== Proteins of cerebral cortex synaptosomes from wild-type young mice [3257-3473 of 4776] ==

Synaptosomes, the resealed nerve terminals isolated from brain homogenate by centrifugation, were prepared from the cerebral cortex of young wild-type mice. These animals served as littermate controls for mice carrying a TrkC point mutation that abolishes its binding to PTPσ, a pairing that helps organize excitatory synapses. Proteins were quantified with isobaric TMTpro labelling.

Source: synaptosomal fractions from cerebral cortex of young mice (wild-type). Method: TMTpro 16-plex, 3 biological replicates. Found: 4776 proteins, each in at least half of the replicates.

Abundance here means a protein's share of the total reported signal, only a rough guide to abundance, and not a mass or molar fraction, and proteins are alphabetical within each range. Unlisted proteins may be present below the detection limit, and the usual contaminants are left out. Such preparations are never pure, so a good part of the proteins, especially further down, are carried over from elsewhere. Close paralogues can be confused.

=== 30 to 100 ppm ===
Cholesterol transporter ABCA5 (Abca5): usual location: Golgi and lysosome; Aftiphilin (Aftph): usual location: cytoplasm and perinuclear region; C2 calcium-dependent domain-containing protein 4C (C2cd4c); Coatomer subunit zeta-1 (Copz1): usual location: cytoplasm and Golgi; 2-methoxy-6-polyprenyl-1,4-benzoquinol methylase, mitochondrial (Coq5): usual location: mitochondrion; Serine/threonine-protein phosphatase CPPED1 (Cpped1): usual location: cytoplasm; Disks large homolog 5 (Dlg5): usual location: cell junction and cell membrane; Ectonucleoside triphosphate diphosphohydrolase 5 (Entpd5): usual location: endoplasmic reticulum and secreted; Endoplasmic reticulum-Golgi intermediate compartment protein 3 (Ergic3): usual location: endoplasmic reticulum and Golgi; Gamma-aminobutyric acid receptor subunit delta (Gabrd): usual location: cell membrane; Gem-associated protein 5 (Gemin5): usual location: nucleus and nucleoplasm; Glucosamine-6-phosphate deaminase 2 (Gnpda2): usual location: cytoplasm; Golgi SNAP receptor complex member 1 (Gosr1): usual location: Golgi; Probable E3 ubiquitin-protein ligase HERC4 (Herc4): usual location: cytoplasm and cytosol; Homer protein homolog 3 (Homer3): usual location: cytoplasm and postsynaptic density; Protein Hook homolog 1 (Hook1/Hook3): usual location: cytoplasm and cytoskeleton.
Interleukin-1 receptor accessory protein-like 1 (Il1rapl1): usual location: cell membrane and cytoplasm; Voltage-gated potassium channel KCNC1 (Kcnc1): usual location: cell membrane and cell projection; Legumain (Lgmn): usual location: lysosome; LIM and senescent cell antigen-like-containing domain protein 1 (Lims1): usual location: cell junction and focal adhesion; Lon protease homolog 2, peroxisomal (Lonp2): usual location: peroxisome; Leucine-rich repeat-containing protein 40 (Lrrc40); Mitochondrial calcium uniporter regulator 1 (Mcur1): usual location: mitochondrion; rRNA methyltransferase 3, mitochondrial (Mrm3): usual location: mitochondrion; Large ribosomal subunit protein uL4m (Mrpl4): usual location: mitochondrion; Large ribosomal subunit protein mL45 (Mrpl45): usual location: mitochondrion; RNA-binding protein Musashi homolog 2 (Msi2/Msi1): usual location: cytoplasm; NIPA-like protein 3 (Nipal3): usual location: membrane; Sterol-4-alpha-carboxylate 3-dehydrogenase, decarboxylating (Nsdhl): usual location: endoplasmic reticulum and lipid droplet; 5'-nucleotidase (Nt5e): usual location: cell membrane; Neuronal tyrosine-phosphorylated phosphoinositide-3-kinase adapter 1 (Nyap1); Pericentriolar material 1 protein (Pcm1): usual location: cytoplasm and cytoskeleton.
Peroxisomal biogenesis factor 19 (Pex19): usual location: cytoplasm and peroxisome; Phosphorylase b kinase regulatory subunit alpha, skeletal muscle isoform (Phka1): usual location: cell membrane; Calcium/calmodulin-dependent protein kinase type 1B (Pnck): usual location: cytoplasm and nucleus; Pyridoxine-5'-phosphate oxidase (Pnpo); Polymerase delta-interacting protein 2 (Poldip2): usual location: mitochondrion and nucleus; mRNA export factor (Rae1): usual location: cytoplasm and nucleus; Serine protease inhibitor A3K (Serpina3k/Serpina3m): usual location: secreted; Leucine-rich repeat protein SHOC-2 (Shoc2): usual location: cytoplasm and nucleus; Acetyl-coenzyme A transporter 1 (Slc33a1): usual location: endoplasmic reticulum; Sodium- and chloride-dependent taurine transporter (Slc6a6): usual location: cell membrane; Spermatogenesis-associated protein 2 (Spata2): usual location: cytoplasm and nucleus; Translational activator of cytochrome c oxidase 1 (Taco1): usual location: mitochondrion; Tax1-binding protein 1 homolog (Tax1bp1): usual location: cytoplasm and mitochondrion; Transmembrane protein 214 (Tmem214): usual location: endoplasmic reticulum; Transmembrane protein 94 (Tmem94): usual location: endoplasmic reticulum; Tumor protein p53-inducible protein 11 (Trp53i11): usual location: membrane.
Tetratricopeptide repeat protein 39C (Ttc39c); Regulator of nonsense transcripts 2 (Upf2): usual location: cytoplasm and perinuclear region; WW domain-containing oxidoreductase (Wwox): usual location: cytoplasm and nucleus; Exportin-5 (Xpo5): usual location: nucleus and cytoplasm; Palmitoyltransferase ZDHHC2 (Zdhhc2): usual location: postsynaptic density and postsynaptic recycling endosome membrane; Protein ZNF365 (Znf365): usual location: cytoplasm and cytoskeleton.

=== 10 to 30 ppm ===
Serine/threonine-protein kinase LMTK1 (Aatk): usual location: membrane and cytoplasm; ATP-binding cassette sub-family C member 9 (Abcc9): usual location: membrane; Acyl-CoA dehydrogenase family member 10 (Acad10); Peroxisomal acyl-coenzyme A oxidase 3 (Acox3): usual location: peroxisome; Acylphosphatase-2 (Acyp2); Aldo-keto reductase family 1 member B7 (Akr1b7): usual location: cytoplasm; RAC-alpha serine/threonine-protein kinase (Akt1/Akt2): usual location: cytoplasm and nucleus; Alkaline phosphatase, tissue-nonspecific isozyme (Alpl): usual location: cell membrane and extracellular vesicle membrane; E3 ubiquitin-protein ligase AMFR (Amfr): usual location: endoplasmic reticulum; Ankyrin repeat domain-containing protein 27 (Ankrd27): usual location: early endosome and late endosome; Anoctamin-8 (Ano8): usual location: cell membrane; Apoptosis inhibitor 5 (Api5): usual location: nucleus and cytoplasm; Rho guanine nucleotide exchange factor 17 (Arhgef17); ADP-ribosylation factor-like protein 1 (Arl1): usual location: Golgi and membrane.
Autophagy-related protein 16-1 (Atg16l1): usual location: cytoplasm and preautophagosomal structure membrane; Autophagy protein 5 (Atg5): usual location: cytoplasm and preautophagosomal structure membrane; Transcription factor BTF3 homolog 4 (Btf3l4/Btf3); Carbonic anhydrase 4 (Ca4): usual location: cell membrane; Voltage-dependent L-type calcium channel subunit alpha-1D (Cacna1d/Cacna1c): usual location: membrane; Guided entry of tail-anchored proteins factor CAMLG (Camlg): usual location: endoplasmic reticulum; Caskin-2 (Caskin2/Caskin1): usual location: cytoplasm; Cell division cycle protein 16 homolog (Cdc16); Cadherin-6 (Cdh6): usual location: cell membrane; Choline/ethanolamine kinase (Chkb); H(+)/Cl(-) exchange transporter 4 (Clcn4): usual location: early endosome membrane and late endosome membrane; Claudin domain-containing protein 1 (Cldnd1): usual location: cell junction and tight junction; Protein canopy homolog 3 (Cnpy3): usual location: endoplasmic reticulum; COP9 signalosome complex subunit 7b (Cops7b): usual location: cytoplasm and nucleus.
Cytoplasmic polyadenylation element-binding protein 3 (Cpeb3): usual location: cytoplasm and nucleus; Casein kinase I isoform alpha (Csnk1a1): usual location: cytoplasm and cytoskeleton; Cytochrome b5 (Cyb5a): usual location: endoplasmic reticulum and microsome membrane; CXXC motif containing zinc binding protein (Czib); ATP-dependent DNA/RNA helicase DHX36 (Dhx36): usual location: nucleus and cytoplasm; Protein dispatched homolog 2 (Disp2): usual location: membrane; Dedicator of cytokinesis protein 11 (Dock11); Dipeptidyl peptidase 8 (Dpp8): usual location: cytoplasm; Cytoplasmic dynein 2 heavy chain 1 (Dync2h1): usual location: cytoplasm and cytoskeleton; Enhancer of mRNA-decapping protein 3 (Edc3): usual location: cytoplasm and p-body; Interferon-induced, double-stranded RNA-activated protein kinase (Eif2ak2/Gria3): usual location: cytoplasm and nucleus; Eukaryotic translation initiation factor 3 subunit E (Eif3e): usual location: cytoplasm and nucleus; ELAV-like protein 1 (Elavl1): usual location: cytoplasm and nucleus; Autotaxin (Enpp2): usual location: secreted.
Endoplasmic reticulum aminopeptidase 1 (Erap1): usual location: endoplasmic reticulum; Erbin (Erbin): usual location: cell junction and hemidesmosome; Acyl-CoA 6-desaturase (Fads2): usual location: endoplasmic reticulum; Protein FAM234B (Fam234b): usual location: membrane and Golgi; FHF complex subunit HOOK-interacting protein 1B (Fhip1b); Peptidyl-prolyl cis-trans isomerase FKBP5 (Fkbp5): usual location: cytoplasm and nucleus; FERM and PDZ domain-containing protein 4 (Frmpd4): usual location: cell projection and dendritic spine; Gamma-aminobutyric acid receptor subunit alpha-2 (Gabra2): usual location: postsynaptic cell membrane and cell membrane; Gamma-aminobutyric acid receptor subunit gamma-1 (Gabrg1/Gabrg2): usual location: postsynaptic cell membrane and cell membrane; Galactocerebrosidase (Galc): usual location: lysosome; Glutamine amidotransferase-like class 1 domain-containing protein 1 (Gatd1): usual location: secreted and early endosome; Glutamine--fructose-6-phosphate aminotransferase [isomerizing] 1 (Gfpt1); GRB10-interacting GYF protein 1 (Gigyf1); Lactoylglutathione lyase (Glo1).
Glutaredoxin-related protein 5, mitochondrial (Glrx5): usual location: mitochondrion; Golgin subfamily A member 7 (Golga7/GOLGA7B): usual location: Golgi; Glypican-5 (Gpc5): usual location: cell membrane and secreted; G-rich sequence factor 1 (Grsf1): usual location: mitochondrion; Translation factor Guf1, mitochondrial (Guf1): usual location: mitochondrion; Histone H1.3 (H1-3): usual location: nucleus and chromosome; Very-long-chain (3R)-3-hydroxyacyl-CoA dehydratase 2 (Hacd2): usual location: endoplasmic reticulum; Histone deacetylase 3 (Hdac3): usual location: nucleus and chromosome; HEAT repeat-containing protein 5B (Heatr5b): usual location: cytoplasm and perinuclear region; High mobility group nucleosome-binding domain-containing protein 5 (Hmgn5): usual location: nucleus; Heterogeneous nuclear ribonucleoprotein A/B (Hnrnpab): usual location: nucleus and cytoplasm; Heterogeneous nuclear ribonucleoprotein D-like (Hnrnpdl): usual location: nucleus and cytoplasm; Hyccin (Hycc1): usual location: cytoplasm and cytosol; Katanin p80 WD40 repeat-containing subunit B1 (Katnb1): usual location: cytoplasm and cytoskeleton.
Kinesin-like protein KIF1B (Kif1b): usual location: cytoplasm and cytoskeleton; Kinesin-like protein KIFC2 (Kifc2): usual location: cytoplasm and cytoskeleton; Ragulator complex protein LAMTOR3 (Lamtor3): usual location: late endosome membrane; Xylosyl- and glucuronyltransferase LARGE1 (Large1/Exoc4): usual location: Golgi; Lipase maturation factor 1 (Lmf1): usual location: endoplasmic reticulum; Low-density lipoprotein receptor-related protein 11 (Lrp11): usual location: membrane; Low-density lipoprotein receptor-related protein 4 (Lrp4): usual location: cell membrane; Mannosyl-oligosaccharide 1,2-alpha-mannosidase IB (Man1a2): usual location: Golgi; Mitogen-activated protein kinase kinase kinase 10 (Map3k10); Cell surface glycoprotein MUC18 (Mcam): usual location: membrane; Malignant T-cell-amplified sequence 1 (Mcts1): usual location: cytoplasm; MAM domain-containing glycosylphosphatidylinositol anchor protein 1 (Mdga1): usual location: cell membrane; Mitoguardin 1 (Miga1): usual location: mitochondrion; Ubiquitin carboxyl-terminal hydrolase MINDY-1 (Mindy1).
Mitochondrial inner membrane protein Mpv17 (Mpv17): usual location: mitochondrion; Ribosome-recycling factor, mitochondrial (Mrrf): usual location: mitochondrion; NADH-ubiquinone oxidoreductase chain 2 (mt-Nd2): usual location: mitochondrion; Diphosphomevalonate decarboxylase (Mvd): usual location: cytoplasm; Unconventional myosin-IXa (Myo9a): usual location: membrane and cytoplasm; N-alpha-acetyltransferase 25, NatB auxiliary subunit (Naa25): usual location: cytoplasm; NADH dehydrogenase [ubiquinone] 1 alpha subcomplex assembly factor 2 (Ndufaf2): usual location: mitochondrion; Na(+)/H(+) exchange regulatory cofactor NHE-RF2 (Nherf2): usual location: endomembrane system and nucleus; Nicotinamide/nicotinic acid mononucleotide adenylyltransferase 2 (Nmnat2): usual location: Golgi and cytoplasmic vesicle membrane; NPC intracellular cholesterol transporter 1 (Npc1): usual location: late endosome membrane and lysosome; Neuritin (Nrn1): usual location: cell membrane and synapse; Nuclear ubiquitous casein and cyclin-dependent kinase substrate 1 (Nucks1): usual location: nucleus and chromosome; OTU domain-containing protein 7B (Otud7b/Otud7a): usual location: cytoplasm and nucleus; Mitochondrial import inner membrane translocase subunit TIM16 (Pam16): usual location: mitochondrion.
PDZ and LIM domain protein 1 (Pdlim1): usual location: cytoplasm and cytoskeleton; 6-phosphofructo-2-kinase/fructose-2,6-bisphosphatase 2 (Pfkfb2); Pleckstrin homology-like domain family B member 1 (Phldb1); Type 1 phosphatidylinositol 4,5-bisphosphate 4-phosphatase (Pip4p1): usual location: late endosome membrane and lysosome; Serine/threonine-protein kinase N1 (Pkn1): usual location: cytoplasm and nucleus; Putative phospholipase B-like 2 (Plbd2): usual location: lysosome; Protein phosphatase 1 regulatory subunit 3F (Ppp1r3f): usual location: membrane; Protein phosphatase PTC7 homolog (Pptc7): usual location: mitochondrion; cGMP-dependent protein kinase 1 (Prkg1): usual location: cytoplasm; cGMP-dependent protein kinase 2 (Prkg2): usual location: apical cell membrane and cell membrane; Interferon-inducible double-stranded RNA-dependent protein kinase activator A (Prkra): usual location: cytoplasm and perinuclear region; Pleiotrophin (Ptn): usual location: secreted; Receptor-type tyrosine-protein phosphatase C (Ptprc): usual location: cell membrane and membrane raft; Pumilio homolog 2 (Pum2/Pum1): usual location: cytoplasm and cytoplasmic granule.
KH domain-containing RNA-binding protein QKI (Qki): usual location: cytoplasm and nucleus; Ras-related protein Rab-2B (Rab2b): usual location: cell membrane and endoplasmic reticulum; Geranylgeranyl transferase type-2 subunit beta (Rabggtb); Ran-binding protein 3 (Ranbp3): usual location: cytoplasm and nucleus; Rap guanine nucleotide exchange factor 5 (Rapgef5): usual location: nucleus; RAS guanyl-releasing protein 1 (Rasgrp1): usual location: cytoplasm and cytosol; Inactive rhomboid protein 1 (Rhbdf1): usual location: endoplasmic reticulum and Golgi; Receptor-interacting serine/threonine-protein kinase 2 (Ripk2/Camk4): usual location: cytoplasm and cell membrane; RING finger protein 11 (Rnf11): usual location: early endosome and recycling endosome; E3 ubiquitin-protein ligase RNF5 (Rnf5): usual location: cell membrane and mitochondrion; Small ribosomal subunit protein eS24 (Rps24): usual location: cytoplasm and nucleus; Small ribosomal subunit protein eS28 (Rps28): usual location: cytoplasm and cytosol; RUN domain-containing protein 3B (Rundc3b); Sodium channel regulatory subunit beta-4 (Scn4b): usual location: cell membrane.
Protein scribble homolog (Scrib): usual location: cell membrane and cell junction; N-terminal kinase-like protein (Scyl1): usual location: cytoplasm and cytoskeleton; Protein transport protein Sec24A (Sec24a): usual location: cytoplasmic vesicle and copii-coated vesicle membrane; Protein SERAC1 (Serac1): usual location: mitochondrion and endoplasmic reticulum; Serine incorporator 5 (Serinc5): usual location: cell membrane; Splicing factor 1 (Sf1): usual location: nucleus; Solute carrier family 12 member 4 (Slc12a4): usual location: cell membrane; Urea transporter 1 (Slc14a1): usual location: cell membrane and basolateral cell membrane; Solute carrier family 25 member 36 (Slc25a36): usual location: mitochondrion; Large neutral amino acids transporter small subunit 4 (Slc43a2): usual location: cell membrane and basolateral cell membrane; High affinity choline transporter 1 (Slc5a7): usual location: presynaptic cell membrane and cell projection; Sodium-dependent serotonin transporter (Slc6a4): usual location: cell membrane and endomembrane system; Cystine/glutamate transporter (Slc7a11): usual location: cell membrane and cell projection; Sodium/hydrogen exchanger 7 (Slc9a7): usual location: Golgi and recycling endosome membrane.
Cyclic GMP-AMP phosphodiesterase SMPDL3A (Smpdl3a): usual location: secreted; Sorting nexin-25 (Snx25): usual location: endosome membrane; Spastin (Spast): usual location: membrane and endoplasmic reticulum; Sterol regulatory element-binding protein 2 (Srebf2): usual location: endoplasmic reticulum and Golgi; Serine/threonine-protein kinase 11-interacting protein (Stk11ip): usual location: cytoplasm; Transcription elongation factor SPT5 (Supt5h): usual location: nucleus; TBC1 domain family member 13 (Tbc1d13): usual location: membrane and cytoplasm; TBC1 domain family member 15 (Tbc1d15): usual location: cytoplasm; TBC1 domain family member 9B (Tbc1d9b): usual location: membrane; TBC domain-containing protein kinase-like protein (Tbck): usual location: cytoplasm and cytoskeleton; Testis-expressed protein 264 homolog (Tex264): usual location: endoplasmic reticulum and cytoplasmic vesicle; Tyrosine 3-monooxygenase (Th): usual location: cytoplasm and perinuclear region; Transmembrane and coiled-coil domains protein 2 (Tmcc2): usual location: endoplasmic reticulum; Transmembrane protein 192 (Tmem192): usual location: lysosome and late endosome.
Trafficking protein particle complex subunit 11 (Trappc11): usual location: Golgi; Thyrotropin-releasing hormone-degrading ectoenzyme (Trhde): usual location: membrane; Tubulin gamma-1 chain (Tubg1): usual location: cytoplasm and cytoskeleton; Ubiquitin-conjugating enzyme E2 J1 (Ube2j1): usual location: endoplasmic reticulum; Ubiquitin-like protein 3 (Ubl3): usual location: cell membrane; Ubiquitin carboxyl-terminal hydrolase 10 (Usp10): usual location: cytoplasm and nucleus; WD repeat-containing protein 54 (Wdr54): usual location: vesicle and cytoplasm; Serine/threonine-protein kinase WNK3 (Wnk3): usual location: cytoplasm; 5'-3' exoribonuclease 2 (Xrn2): usual location: nucleus and nucleolus.